## FMR1NB, FMR1 neighbor protein, Homo sapiens

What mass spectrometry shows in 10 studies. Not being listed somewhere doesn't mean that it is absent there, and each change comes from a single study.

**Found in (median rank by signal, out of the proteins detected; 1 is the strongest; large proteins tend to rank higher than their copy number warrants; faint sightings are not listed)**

* sperm — #450 of 3300 (8 studies, middle half 280 to 890)
* BT-20 cells — #5300 of 8100 (1 study)

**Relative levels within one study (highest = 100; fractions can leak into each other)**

* BT-20 cells 100, HCC1419 cells 12, HCC1143 cells 8, SUM149PT cells 7, down to T47D cells 5